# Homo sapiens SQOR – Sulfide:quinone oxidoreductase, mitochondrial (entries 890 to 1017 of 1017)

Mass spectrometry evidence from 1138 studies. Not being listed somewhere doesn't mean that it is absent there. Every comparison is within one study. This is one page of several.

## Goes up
  DOT1L inhibitor plus EZH2 inhibitor vs DMSO [human SU-DHL-6 diffuse large B cell lymphoma cells]: 1.9× (n=4)
  hypoxia vs normoxia, both at pH 6.4 [human SW1222 colorectal cancer cells]: 1.5× (n=3)
  oxaliplatin vs untreated, both with OGT knockdown [human SW620 colorectal cancer cells]: 2.2× (n=3)
  SW620 vs SW480 cells [human SW620 colorectal adenocarcinoma cells vs human SW480 colorectal adenocarcinoma cells]: 2.4× (n=3)
  semantic dementia vs non-demented controls [laser-microdissected grey matter of temporal cortex from human post-mortem brain]: 1.6× (n=22)
  PMA (24 h) vs untreated, in CAPN2 knockout cells [human CAPN2-knockout THP-1 cells]: 1.8× (n=4)
  40 nM bis-HTE-dd-cGAMP for 18 h vs untreated [human THP-1 monocytic cells]: 2.6× (n=4)
  PMA-differentiated M0 macrophages vs undifferentiated THP-1 monocytes [PMA-differentiated human THP-1 macrophages vs human THP-1 cells]: 15× (n=3)
  TBXT-inhibiting DARPin D4 vs control DARPin E3_5, both with non-targeting sgRNA [human UM-Chor1 chordoma cells expressing Cas9]: 2.2× (n=3)
  TBXT-inhibiting DARPin D4 vs control DARPin E3_5, both with IGFBP3 knockout [human UM-Chor1 chordoma cells expressing Cas9]: 1.9× (n=3)
  100 mM ethanol for 48 h vs untreated [human VL-17A cells (HepG2 derivative overexpressing alcohol dehydrogenase and CYP2E1)]: 1.5× (n=5)
  aging vs control [human WI-38 fibroblast cells]: 3.1×

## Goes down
  22Rv1 prostate cancer cells vs benign RWPE-1 cells, both in MEM [human 22Rv1 prostate cancer cells vs human RWPE-1 benign prostate epithelial cells]: 7.8× (n=3)
  riboflavin-deficient vs 1 µM riboflavin medium, 144 h [human A375 melanoma cells]: quantified only in riboflavin 144 h (n=5)
  adrenocortical tumour vs normal adrenal tissue [adrenal gland tissue from children]: 1.9× (n=32)
  EBV infection (2 days) vs uninfected [primary B cells isolated from human peripheral blood and cultured]: 1.6× (n=3)
  EBV infection (4 days) vs uninfected [primary B cells isolated from human peripheral blood and cultured]: 2.2× (n=3)
  EBV infection (7 days) vs uninfected [primary B cells isolated from human peripheral blood and cultured]: 1.9× (n=3)
  EBV infection (14 days) vs uninfected [primary B cells isolated from human peripheral blood and cultured]: 1.7× (n=3)
  EBV infection (28 days) vs uninfected [primary B cells isolated from human peripheral blood and cultured]: 1.6× (n=3)
  ML-792 (SUMOi) vs DMSO, 24 h after induction [chromatin fraction of human BLaER1 cells]: 2.5× (n=3)
  BT-549 triple-negative breast cancer cells vs non-tumorigenic MCF-10A cells [human BT-549 breast cancer cells vs human MCF-10A breast epithelial cells]: 26× (n=9)
  3D culture vs 2D culture [human C3A hepatocellular carcinoma cells]: 2.9× (n=3)
  development group (neonates and infants) vs children and adults [brain microvessels isolated from post-mortem human cortex]: 2.1× (n=10)
  colon tumour vs non-tumour mucosa [extracellular vesicles isolated from the interstitium of human colon tissue]: 2.5× (n=10)
  colorectal cancer tumor vs adjacent normal tissue [colon tissue from colorectal cancer patients]: 1.6× (n=45)
  colorectal cancer vs adenoma [colorectal carcinoma tissue vs colorectal adenoma tissue]: 2.1× (n=30)
  invasive carcinoma vs FOXJ1-negative epithelium [laser-microdissected epithelial cells from human fallopian tube lesions and high-grade serous carcinoma]: 2.9× (n=6)
  TM9SF2 knockdown vs non-targeting shRNA control [human H460 lung cancer cells]: 1.8× (n=3)
  BRG1 knockout after 8 months vs early time point [human HCT116 colorectal cancer cells]: 1.3× (n=2)
  E326K GCase overexpression vs empty vector [human Flp-In T-REx HEK293 cells inducibly expressing V5-FLAG-tagged GCase or empty vector]: 1.5× (n=2)
  L444P GCase overexpression vs empty vector [human Flp-In T-REx HEK293 cells inducibly expressing V5-FLAG-tagged GCase or empty vector]: 3.5× (n=2)
  ATP5MG-tFT expression vs no fusion protein [human HEK293 Flp-In T-REx cells]: quantified only in no fusion (n=4)
  chronic heat stress 39 °C for 1 day vs 37 °C, wild type [human HEK293T cells]: 1.6× (n=3)
  HNF4A DNA-binding domain deletion vs wild type, at day 16 [immature hepatocytes (day 16 of differentiation) derived from human embryonic stem cells]: 3.3× (n=4)
  NCGC-6782 (1 µM, 24 h) vs DMSO [human HT-1080 cells]: 1.5× (n=4)
  iPSC 201B7 vs parental dermal fibroblasts [human induced pluripotent stem cells 201B7 vs human dermal fibroblasts HDF1388 in culture]: quantified only in Fibroblasts (n=3)
  Crohn's disease vs healthy control [intestinal biopsies (ileum or colon) from newly diagnosed, treatment-naive patients and healthy controls]: 1.7× (n=67)
  passage 0 vs day 17 of differentiation [human induced pluripotent stem cells differentiated into keratinocytes in culture]: 1.5× (n=5)
  chronic BRAF-inhibitor resistant vs parental, both DMSO-treated [human K029A melanoma cells]: 15× (n=3)
  day 34 vs day 22 of differentiation [kidney organoids differentiated from human induced pluripotent stem cells]: 8× (n=3)
  LNCaP prostate cancer cells vs benign RWPE-1 cells, both in MEM [human LNCaP prostate cancer cells vs human RWPE-1 benign prostate epithelial cells]: 4.6× (n=3)
  CL1-5 cell line vs CL1-0 cell line [membrane proteins from human lung adenocarcinoma cell lines]: 2.8× (n=3)
  squamous cell carcinoma vs adenocarcinoma [early-stage non-small cell lung cancer tumours]: 1.3× (n=32)
  large cell neuroendocrine carcinoma vs adenocarcinoma [early-stage non-small cell lung cancer tumours]: 1.6× (n=10)
  squamous cell carcinoma vs adenocarcinoma [primary non-small cell lung tumours from patients]: 1.8× (n=24)
  Melbourne Medium vs conventional DMEM, both in 2D culture [human MCF-7 breast cancer cells]: 2× (n=4)
  Melbourne Medium vs conventional DMEM, both in 2D culture [human MDA-MB-231 breast cancer cells]: 1.7× (n=4)
  TR-57 (150 nM, 48 h) vs DMSO vehicle [human MDA-MB-231 triple-negative breast cancer cells]: 3.3× (n=11)
  MDA-MB-231 triple-negative breast cancer cells vs non-tumorigenic MCF-10A cells [human MDA-MB-231 breast cancer cells vs human MCF-10A breast epithelial cells]: 11× (n=9)
  formalin-fixed paraffin-embedded vs fresh frozen preservation [WHO grade I meningioma tumour tissue from patients]: 2× (n=8)
  M2a (M-CSF, then IL-4 and IL-13) vs M1 (GM-CSF, then LPS and IFN-γ) [primary human monocyte-derived macrophages differentiated in vitro from blood CD14+ monocytes]: 2.5× (n=4)
  M2c (M-CSF, then IL-10) vs M1 (GM-CSF, then LPS and IFN-γ) [primary human monocyte-derived macrophages differentiated in vitro from blood CD14+ monocytes]: 2.7× (n=4)
  IGF1 supplementation vs none, day 3 of differentiation [primary human myotubes differentiated in culture from skeletal muscle myoblasts in serum-free medium]: 2× (n=4)
  IGF1 supplementation vs none, day 5 of differentiation [primary human myotubes differentiated in culture from skeletal muscle myoblasts in serum-free medium]: 2.2× (n=4)
  IGF1 supplementation vs none, day 7 of differentiation [primary human myotubes differentiated in culture from skeletal muscle myoblasts in serum-free medium]: 1.7× (n=4)
  IGF1 supplementation vs none, day 8 of differentiation [primary human myotubes differentiated in culture from skeletal muscle myoblasts in serum-free medium]: 1.9× (n=4); this study has 3 more such comparisons
  EZH2 inhibitor vs DMSO [human OCI-Ly18 diffuse large B cell lymphoma cells]: 1.6× (n=4)
  RMC-7977 (168 h) vs DMSO [human PANC-1 pancreatic cancer cells]: 1.8× (n=3)
  pancreatoblastoma vs normal [formalin-fixed paraffin-embedded pancreas tissue from people]: 2.3× (n=9)
  periprosthetic joint infection vs non-infectious arthroplasty failure [sonicate fluid from arthroplasty components removed at revision surgery from people]: 1.5× (n=24)
  primary ciliary dyskinesia vs cystic fibrosis before therapy [sputum of adults and adolescents]: 1.5× (n=29)
  MZ1-resistant vs parental [human SUM159 breast cancer cells]: 1.8× (n=4)
  TNF plus cycloheximide (24 h) vs before treatment [culture supernatant of human THP-1 cells]: 2.6× (n=4)

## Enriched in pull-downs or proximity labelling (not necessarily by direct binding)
  HA-ATL3 pull-down vs HA tag alone, mock-infected [anti-HA pull-downs from human A549 cells constitutively expressing HA-tagged proteins]: 5.3× (n=4)
  HA-calnexin pull-down vs HA tag alone, mock-infected [anti-HA pull-downs from human A549 cells constitutively expressing HA-tagged proteins]: 2.6× (n=4)
  HA-ATL3 pull-down vs HA tag alone, dengue virus 2 infected [anti-HA pull-downs from human A549 cells constitutively expressing HA-tagged proteins]: 2.4× (n=4)
  3xFLAG-AMBRA1 pull-down vs 3xFLAG alone [anti-FLAG pull-downs from human BT-12 atypical teratoid rhabdoid tumor cells]: 2.4× (n=5)
  3xFLAG-AMBRA1 pull-down vs 3xFLAG alone, both with pevonedistat [anti-FLAG pull-downs from human BT-12 atypical teratoid rhabdoid tumor cells]: 2.2× (n=5)
  NDUFA9 pull-down vs mitochondrial-targeted control, empty vector, DMSO [streptavidin pull-downs of mitochondrial fractions from human cultured cells expressing TurboID (BF) fusions]: 2.4× (n=3)
  ATP5A pull-down vs mitochondrial-targeted control, empty vector, DMSO [streptavidin pull-downs of mitochondrial fractions from human cultured cells expressing TurboID (BF) fusions]: 2.5× (n=3)
  x-alk-TA probe with UV vs without UV [neutravidin pull-downs of clicked probe-labeled proteins from human epithelial cancer cells]: 2.1× (n=4)
  AFG3L2-His pull-down vs cells without His-tagged bait [anti-His pull-downs from human HEK293T Flp-In T-REx cells after DSP cross-linking and digitonin lysis]: 11× (n=4)
  AFG3L2 E408Q-His pull-down vs cells without His-tagged bait [anti-His pull-downs from human HEK293T Flp-In T-REx cells after DSP cross-linking and digitonin lysis]: 7.3× (n=4)
  PRICKLE2 miniTurboID vs miniTurboID alone [streptavidin pull-downs of biotinylated proteins from human HEK293 T-REx cells expressing miniTurboID-V5]: 3.1× (n=5)
  LOX-BioID pull-down vs control pull-down [streptavidin pull-downs from human MDA-MB-468 cells]: 5× (n=3)
  STAT1-TurboID vs TurboID-GFP, both with IFN-α2 for 120 min [streptavidin pull-downs of biotinylated proteins from human MRC-5/hTERT lung fibroblasts expressing TurboID fusions]: 4× (n=3)
  HSP27 immunoprecipitation vs beads-only control [anti-HSP27 immunoprecipitations from human PC-3 prostate cancer cells]: 2.5× (n=3)
  probe 2 vs Navtemadlin alone without probe [streptavidin-enriched proteins from human SJSA-1 cells photo-crosslinked with clickable probes]: quantified only in Probe 2 (n=4)
  OP-1 probe (10 µM) vs null probe (20 µM) [biotin-azide Neutravidin pull-downs of photo-crosslinked probe-labelled proteins from human SJSA-1 cells]: quantified only in OP-1 probe (n=4)
  PP-2 probe (5 µM) vs null probe (20 µM) [biotin-azide Neutravidin pull-downs of photo-crosslinked probe-labelled proteins from human SJSA-1 cells]: quantified only in PP-2 probe (n=4)
  probe PP-2 vs parent compound without probe [biotin-neutravidin enrichments of photo-crosslinked, clicked proteins from human SJSA-1 osteosarcoma cells]: quantified only in probe (n=4)
  anti-TBC1D4 pull-down (basal) vs control IgG [anti-TBC1D4 immunoprecipitates from human skeletal muscle]: quantified only in Basal (n=4)
  anti-TBC1D4 pull-down (insulin-stimulated) vs control IgG [anti-TBC1D4 immunoprecipitates from human skeletal muscle]: quantified only in Insulin (n=4)
  SLAP-Flag pull-down vs control pull-down [anti-Flag pull-downs from human SW620 colorectal cancer cells]: 3.8× (n=3)
  anti-phospho-STAT3 (Y705) pull-down vs IgG control pull-down, scrambled siRNA [pull-downs from human primary CD4+ T cells differentiated in culture into Th17 cells]: quantified only in Scrambled pSTAT3 (n=4)
  poly(I:C) vs poly(C) [nucleic acid affinity pull-downs from lysates of human THP-1 cells]: 3.1× (n=4)
  RNA:ISD hybrid vs single-stranded ISD DNA [nucleic acid affinity pull-downs from lysates of human THP-1 cells]: 3.5× (n=3)
  YFP-PML pull-down vs wild-type control pull-down, both untreated [anti-GFP nanobody pull-downs from nuclear extracts of human U2OS cells]: quantified only in YFP-PML untreated (n=4)

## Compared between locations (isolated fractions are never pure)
  embryonal carcinoma cells vs foreskin fibroblasts [Homo sapiens]: 14× lower (n=3)
  primary adipocytes vs stromal vascular fraction [Homo sapiens]: 2.8× lower (n=7)
  blood outgrowth endothelial cells vs umbilical vein endothelial cells, both untreated [Homo sapiens]: 2.4× higher (n=3)
  density fraction 7 (mitochondria-enriched EVs) vs fraction 4 (endo-lysosomal-enriched EVs) [extracellular vesicles isolated by density gradient from postmortem brain tissue of individuals with Alzheimer's disease]: 3.3× higher (n=8)
  density fraction 8 vs fraction 1 [extracellular vesicles isolated by density gradient from postmortem brain tissue of individuals with Alzheimer's disease]: 3.8× higher (n=5)
  immune-enriched vs tumor-enriched cellular neighborhood [archival FFPE triple-negative breast cancer tissue, laser-microdissected cellular neighborhoods]: 5.4× higher (n=4)
  MAIT cells vs non-MAIT CD8+ T cells [FACS-sorted T cell populations from peripheral blood of healthy adult volunteers]: 2× higher (n=3)
  membrane/organelle fraction vs cytosol, resting cells [Homo sapiens CD4+ T cells]: 4.5× higher (n=3)
  isolated cerebral vessels vs bulk cortical tissue [cortical brain tissue of healthy adult humans]: 40× higher (n=4)
  cultured fibroblasts vs cultured keratinocytes [Homo sapiens]: 5.7× lower (n=5)
  embryonic stem cells vs foreskin fibroblasts [Homo sapiens]: quantified only in Fibroblasts (n=3)
  fibroblasts vs embryonic stem cells [Homo sapiens]: 5.8× higher (n=3)
  fibroblastic focus vs adjacent alveoli [Homo sapiens]: 4.9× lower (n=6)
  fibroblastic foci vs IPF alveoli [laser-capture microdissected formalin-fixed lung tissue from humans]: 2.4× lower (n=12)
  fibroblasts vs iPSCs [Homo sapiens]: 15× higher (n=3)
  foreskin fibroblasts vs H9 embryonic stem cells [Homo sapiens]: 9.5× higher (n=3)
  foreskin fibroblasts vs HS980 embryonic stem cells [Homo sapiens]: 7.9× higher (n=3)
  nuclear vs cytoplasmic fraction, mock-infected [Homo sapiens foreskin fibroblasts]: 4.6× lower (n=3)
  tumor cell regions vs cancer-associated fibroblast regions [Homo sapiens]: 3.5× higher (n=3)
  immortalized HCMEC/D3 cells vs primary HBMVEC [Homo sapiens]: 1.8× higher (n=3)
  HCT116 vs HCT15 cells, both with BSA vehicle [Homo sapiens]: 4.6× higher (n=6)
  hepatic stellate cells vs hepatocytes [Homo sapiens]: 2.9× lower (n=3)
  HepG2 cells vs PH5CH hepatocytes [Homo sapiens]: 1.8× lower (n=3)
  HLE cells vs PH5CH hepatocytes [Homo sapiens]: 3.5× higher (n=3)
  HT-29 cells vs iPSCs [Homo sapiens]: 6.7× higher (n=3)
  liver sinusoidal endothelial cells vs hepatocytes [Homo sapiens]: 8.4× lower (n=3)
  blood vessels vs alveoli [laser-microdissected formalin-fixed paraffin-embedded lung sections from people with idiopathic pulmonary fibrosis]: 2× lower (n=3)
  MCF-7 vs HEK293 cells [Homo sapiens]: 4.7× higher (n=3)
  MoVes vs small EVs [extracellular vesicles from human MDA-MB-231 breast cancer cells]: 94× higher (n=3)
  stroma vs tumor epithelium [Homo sapiens]: 3.5× lower (n=15)
  RKO cells vs iPSCs [Homo sapiens]: 3.3× higher (n=3)
  SCC-25 cells vs HSC-6 cells [Homo sapiens]: 2.2× higher (n=3)
  subacromial bursa vs supraspinatus tendon [Homo sapiens]: 1.6× higher (n=7)
  fibroblast-like synoviocytes vs mesenchymal stromal cells [Homo sapiens]: 2.7× higher (n=5)
  extruded nanovesicles vs whole cell lysate [Homo sapiens trophectoderm stem cells]: 3.2× higher (n=5)
  extracellular vesicles vs whole cell lysate [Homo sapiens trophectoderm stem cells]: 2.1× lower (n=6)
  whole adipose tissue vs stromal vascular fraction [Homo sapiens]: 2.3× lower (n=7)

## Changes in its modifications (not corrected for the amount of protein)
  K173 GlyGly(K) remnant of ubiquitin and ISG15 conjugation (Q9Y6N5): ISG15 knockdown vs control [lipid droplets isolated from oleic acid-treated, Mycobacterium tuberculosis-infected human THP-1 macrophages]: 3× lower (n=3)
  T342 phosphorylation (Q9Y6N5): 10% serum (10 min) vs untreated [human cardiac myocytes (HCM) in culture]: 97× higher (n=4)